PG 18:2_18:1

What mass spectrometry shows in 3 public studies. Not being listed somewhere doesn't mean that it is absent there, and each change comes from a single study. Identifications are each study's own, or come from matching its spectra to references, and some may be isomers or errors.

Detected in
  feces (Homo sapiens) [1 study]
  blood serum (Mus musculus) [1 study]

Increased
  serum of adult male C57BL/6 mice | high-fat diet vs chow diet, both with plain water | 5× (n=11)
  esophageal biopsy tissue from patients | esophageal adenocarcinoma vs healthy normal esophagus | 1.7× (n=10)